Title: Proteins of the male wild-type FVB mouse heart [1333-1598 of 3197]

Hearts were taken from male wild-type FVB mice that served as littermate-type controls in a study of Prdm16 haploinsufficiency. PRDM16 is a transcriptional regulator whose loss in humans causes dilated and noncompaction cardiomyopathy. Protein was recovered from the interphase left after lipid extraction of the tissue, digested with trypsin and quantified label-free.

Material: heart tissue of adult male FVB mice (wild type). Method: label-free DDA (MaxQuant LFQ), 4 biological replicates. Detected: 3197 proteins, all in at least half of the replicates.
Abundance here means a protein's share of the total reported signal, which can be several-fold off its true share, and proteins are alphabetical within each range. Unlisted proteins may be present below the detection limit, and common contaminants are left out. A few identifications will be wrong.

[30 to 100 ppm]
Adamtsl5 [D3Z689]
Adipoq [Q60994]
Ahnak2 [F7DBB3]
Aimp1 [P31230]
Akap12 [Q9WTQ5]
Ampd3 [O08739]
Ap2a1 [P17426]
Atp6v1a [P50516]
Chmp4b [Q9D8B3]
Clpb [Q60649]
Csrp1 [P97315]
Ddah2 [Q99LD8]
Dmac2l [Q9CRA7]
Eea1 [Q8BL66]
Ehbp1l1 [Q99MS7]
Eif2s3x [Q9Z0N1]
FAM120A [Q6A0A9]
Fdxr [Q61578]
Fmo1 [P50285]
Gcn1 [E9PVA8]
Htra2 [Q9JIY5]
Lamp2 [P17047]
Lcp1 [Q61233]
Map7d1 [A2AJI0]
Mia3 [Q8BI84]
Mrpl16 [Q99N93]
Mrps22 [Q9CXW2]
Msra [Q9D6Y7]
Pakap [O54931]
Palm [Q9Z0P4]
Pfkp [Q9WUA3]
Rab10 [P61027]
Rab18 [P35293]
Rad23b [P54728]
Rdh13 [Q8CEE7]
Sh3bgr [Q9WUZ7]
Sirt3 [Q8R104]
Smarcd3/Smarcd1 [Q6P9Z1]
Sri [Q6P069]
Srsf3 [P84104]
Ssbp1 [Q9CYR0]
Stk24 [Q99KH8]
Stx7 [O70439]
Timm8b [P62077]
Timmdc1 [Q8BUY5]
Tor1aip1 [Q921T2]
Ubl4a [P21126]
Ubxn1 [Q922Y1]
Ufd1 [P70362]
Vps26a [P40336]

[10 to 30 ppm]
Aak1 [Q3UHJ0]
Abcc9 [P70170]
Abcf2 [Q99LE6]
Ablim2 [Q8BL65]
Ago2 [Q8CJG0]
Aldh1l1 [Q8R0Y6]
Aldh3a2 [P47740]
Aldh7a1 [Q9DBF1]
Aldh9a1 [Q9JLJ2]
Alyref/Alyref2 [O08583]
Ankzf1 [Q80UU1]
Anxa4 [P97429]
Aoc3 [O70423]
Ap2b1 [Q9DBG3]
Api5 [O35841]
Apip [Q9WVQ5]
Arl8b/Arl8a [Q9CQW2]
Atp2b1 [G5E829]
Atpaf1 [Q811I0]
B2m [P01887]
Bag2 [Q91YN9]
Blvra [Q9CY64]
Btf3l4 [Q9CQH7]
Ca4 [Q64444]
Caprin1 [Q60865]
Cavin3 [Q91VJ2]
Ccar2 [Q8VDP4]
Cd93 [O89103]
Cdnf [Q8CC36]
Cdv3 [Q4VAA2]
Cfi [Q61129]
Cmpk1 [Q9DBP5]
Cnbp [P53996]
Cndp2 [Q9D1A2]
Copb1 [Q9JIF7]
Cops2 [P61202]
Coro1a [O89053]
Cpne3 [Q8BT60]
Ctps1 [P70698]
Cttn [Q60598]
Cyrib [Q921M7]
Dcaf8 [Q8N7N5]
Ddost [O54734]
Dhrs1 [Q99L04]
Dnaja1 [P63037]
Dnajc19 [Q9CQV7]
Dnajc28 [Q8VCE1]
Dpep1 [P31428]
Dynlrb1 [P62627]
Ears2 [Q9CXJ1]
Ecsit [Q9QZH6]
Eftud2 [O08810]
Egfr [Q01279]
Eif3b [Q8JZQ9]
Eif3k [Q9DBZ5]
Eif3l [Q8QZY1]
Eif5 [P59325]
Elavl1 [P70372]
Emd [O08579]
Epb42 [P49222]
Eps15l1 [Q60902]
Ezr [P26040]
Flad1 [Q8R123]
Focad [A2AKG8]
Git1 [Q68FF6]
Gmps [Q3THK7]
Gnaq [P21279]
Gpcpd1 [Q8C0L9]
Gpd2 [Q64521]
Gps1 [Q99LD4]
Grb14 [Q9JLM9]
Gsk3b [Q9WV60]
Gspt1 [Q8R050]
Gsr [P47791]
Gstm7 [Q80W21]
Hint3 [Q9CPS6]
Hmgb3 [O54879]
Hnrnph2 [P70333]
Hnrnph3 [D3YWT1]
Hook3 [Q8BUK6]
Hp [Q61646]
Hsd17b11 [Q9EQ06]
Hyou1 [Q9JKR6]
Iars1 [Q8BU30]
Ilf3 [Q9Z1X4]
Inppl1 [Q6P549]
Itga1 [Q3V3R4]
Lamtor1 [Q9CQ22]
Lars1 [Q8BMJ2]
Lin7c [O88952]
Lmod3 [E9QA62]
Lpp [Q8BFW7]
Lrrc47 [Q505F5]
Lrrfip2 [A0A1L1SSC0]
Ly6c1 [P0CW02]
Macf1 [Q9QXZ0]
Maip1 [Q8BHE8]
Map2k1 [P31938]
Map2k4 [P47809]
Mapkapk2/Mapkapk3 [P49138]
Mcat [Q8R3F5]
Mcts1/Mcts2 [Q9DB27]
Mesd [Q9ERE7]
Mff [Q6PCP5]
Mrpl18 [Q9CQL5]
Mrpl19 [Q9D338]
Mrpl37 [Q921S7]
Mrpl38 [Q8K2M0]
Mrpl39 [Q9JKF7]
Mrpl45 [Q9D0Q7]
Mrpl46 [Q9EQI8]
Mrpl51 [Q9CPY1]
Mrps14 [Q9CR88]
Mrps23 [Q8VE22]
Mrps27 [Q8BK72]
Mrps34 [Q9JIK9]
Mrps35 [Q8BJZ4]
Mrps6 [P58064]
Msi2 [Q920Q6]
Mtdh [Q80WJ7]
Mtnd1 [P03888]
Mtnd5 [P03921]
Myl4 [P09541]
Naa15 [Q80UM3]
Nadk2 [Q8C5H8]
Nap1l1 [P28656]
Napg [Q9CWZ7]
Naprt [Q8CC86]
Ndrg1 [Q62433]
Ndufa11 [Q9D8B4]
Ndufaf3 [Q9JKL4]
Nit1 [Q8VDK1]
Nmnat3 [Q99JR6]
Npc1 [O35604]
Nudt8 [Q9CR24]
Numa1 [E9Q7G0]
Nutf2 [P61971]
Ogt [Q8CGY8]
Otub1 [Q7TQI3]
Oxnad1 [Q8VE38]
Oxsm [Q9D404]
P4ha1 [Q60715]
Pam16 [Q9CQV1]
Papln [Q9EPX2]
Pcyox1 [Q9CQF9]
Pdcd5 [P56812]
Pdp1 [Q3UV70]
Pfdn6 [Q03958]
Pfkfb1 [P70266]
Plin2 [P43883]
Por [P37040]
Ppp1ca [P62137]
Ppp1r12a [Q9DBR7]
Ppp1r12c [Q3UMT1]
Ppp5c [Q60676]
Pptc7 [Q6NVE9]
Psma5 [Q9Z2U1]
Psmd4 [O35226]
Psmd7 [P26516]
Psmg2 [Q9EST4]
Ptrh2 [Q8R2Y8]
Pxdn [Q3UQ28]
Pxmp2 [P42925]
Qki [Q9QYS9]
Rab5a [Q9CQD1]
Rap1a [P62835]
Rbbp4 [Q60972]
Rbm14 [Q8C2Q3]
Rbm3 [O89086]
Rpl34 [Q9D1R9]
Rpl35 [Q6ZWV7]
Rpl38 [Q9JJI8]
Rpn2 [Q9DBG6]
Rrad [O88667]
Rras2 [P62071]
S2bpcox16 [E9PVN6]
Sar1b [Q9CQC9]
Scamp1 [Q8K021]
Scfd1 [Q8BRF7]
Sec24c [A0A286YDI8]
Serpina1b [P22599]
Sf1 [Q64213]
Sgta [Q8BJU0]
Sh3kbp1 [Q8R550]
Snrnp70 [Q62376]
Snx3 [O70492]
Sorbs3 [Q9R1Z8]
Spg7 [Q3ULF4]
Srpra [Q9DBG7]
Srsf1 [Q6PDM2]
Ssb [P32067]
Ssr1 [Q9CY50]
Stat1 [P42225]
Stom [P54116]
Strn3 [Q9ERG2]
Sugt1 [Q9CX34]
Tbca [P48428]
Thy1 [P01831]
Timm22 [Q9CQ85]
Tmed10 [Q9D1D4]
Tmem256 [Q5F285]
Tmx2 [Q9D710]
Tpr [F6ZDS4]
Trip10 [Q8CJ53]
Trmu [Q9DAT5]
Tsg101 [Q61187]
Tuba8 [Q9JJZ2]
Tubb2a [Q7TMM9]
Ubqln2 [Q9QZM0]
Ubxn6 [Q99PL6]
Vbp1 [P61759]
Vti1b [O88384]
Vwa1 [Q8R2Z5]
Wnk2 [Q3UH66]
Ybx2 [Q9Z2C8]
Zyx [Q62523]